## NDUFA4 (Uncharacterized protein), Gallus gallus

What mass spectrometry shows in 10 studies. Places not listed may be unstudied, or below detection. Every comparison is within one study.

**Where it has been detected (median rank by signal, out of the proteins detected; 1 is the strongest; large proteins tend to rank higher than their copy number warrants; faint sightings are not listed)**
• brain  rank 220 of 6300 (1 study)
• chondrogenic micromass culture  rank 330 of 5900 (1 study)
• midbrain  rank 370 of 5800 (1 study)
• embryonic fibroblasts  rank 370 of 2300 (1 study)
• liver  rank 470 of 3300 (2 studies, 160 to 780)
• breast muscle  rank 330 of 1300 (1 study)
• DT40 cells  rank 920 of 5100 (2 studies, 630 to 1200)
• bursa of Fabricius (Gallus gallus with Reticuloendotheliosis virus)  rank 1000 of 5600 (1 study)

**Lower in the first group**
• day 15 vs day 1 of chondrogenic culture [chondrogenic micromass cultures from chicken embryonic limb bud chondroprogenitor cells]: 6× (n=3)
• day 6 vs day 1 of chondrogenic culture [chondrogenic micromass cultures from chicken embryonic limb bud chondroprogenitor cells]: 2.5× (n=3)